**Phosphoglucomutase 1 (PGM1) in Sus scrofa**

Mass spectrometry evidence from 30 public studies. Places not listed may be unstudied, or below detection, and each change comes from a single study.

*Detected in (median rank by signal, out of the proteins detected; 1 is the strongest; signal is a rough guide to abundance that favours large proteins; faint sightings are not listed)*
* fermented sausage (Sus scrofa with Lactococcus lactis) | no. 23 of 1900 (1 study)
* skeletal muscle | no. 32 of 1900 (2 studies, 30 to 34)
* skeletal muscle | no. 26 of 780 (1 study)
* liver | no. 73 of 3700 (2 studies, 72 to 74)
* left atrium | no. 94 of 5200 (1 study)
* right atrium | no. 100 of 5200 (1 study)
* left ventricle | no. 100 of 5000 (1 study)
* right ventricle | no. 110 of 5000 (1 study)
* heart left ventricle | no. 150 of 2400 (2 studies, 97 to 210)
* breast | no. 170 of 2200 (1 study)
* kidney | no. 210 of 3300 (1 study)
* granulosa cells | no. 250 of 4300 (1 study)
* stomach pylorus | no. 290 of 3000 (1 study)
* jejunum | no. 210 of 1300 (1 study)
* lung lower lobe | no. 370 of 3200 (1 study)
* lung | no. 470 of 4600 (1 study)
* lung upper lobe | no. 400 of 2900 (1 study)
* jejunum | no. 450 of 3500 (1 study)
* artery | no. 370 of 2100 (1 study)
* airway leukocytes | no. 440 of 2400 (1 study)
* heart | no. 440 of 2400 (1 study)
* peripheral blood mononuclear cells | no. 510 of 2800 (1 study)
* duodenum | no. 580 of 3500 (1 study)
* lung | no. 510 of 2400 (1 study)
* endometrium | no. 760 of 5100 (1 study)
* articular cartilage | no. 260 of 520 (1 study)
* pancreas | no. 950 of 6000 (1 study)
* jejunum (Sus scrofa domesticus with Porcine epidemic diarrhea virus) | no. 500 of 1300 (1 study)
* sperm | no. 550 of 1500 (2 studies, 550 to 560)
* sperm | no. 620 of 1700 (1 study)
* cecum | no. 940 of 3500 (1 study)
* distal colon | no. 1000 of 3200 (1 study)
* proximal colon | no. 1200 of 3500 (1 study)
* ileum | no. 1200 of 3300 (1 study)
* stomach fundus | no. 1200 of 2400 (1 study)

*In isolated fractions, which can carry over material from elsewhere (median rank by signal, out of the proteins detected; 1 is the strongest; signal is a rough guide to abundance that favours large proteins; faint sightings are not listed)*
* liver, cytosol | no. 78 of 1300 (1 study)
* liver, microsomes | no. 230 of 1800 (1 study)
* kidney, cytosol | no. 250 of 1600 (1 study)
* seminal plasma, extracellular vesicles | no. 310 of 1500 (2 studies, 160 to 460)
* liver, microsomes | no. 370 of 1600 (1 study)
* artery, decellularized extracellular matrix | no. 490 of 2400 (1 study)
* gastric parietal cells, tubulovesicles | no. 510 of 2400 (1 study)
* gastric parietal cells, stimulation-associated vesicles | no. 560 of 2400 (1 study)

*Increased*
* exudate from pork longissimus lumborum muscle, peptides below 10 kDa | storage at -2 C for 25 days vs fresh | 5.2× (n=3)
* exudate from pork longissimus lumborum muscle, peptides below 10 kDa | storage at 4 C for 15 days vs fresh | 3.3× (n=3)
* exudate from pork longissimus lumborum muscle, peptides below 10 kDa | storage at 10 C for 72 hours vs fresh | 5.4× (n=3)

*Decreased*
* jejunum of 7-day-old piglets | PEDV infection vs uninfected control | 3.2× (n=7)
* skeletal muscle (tibialis cranialis) of 3.5-month-old pigs | Duchenne muscular dystrophy model (DMD exon 52 deletion) vs wild type | 2.1× (n=3)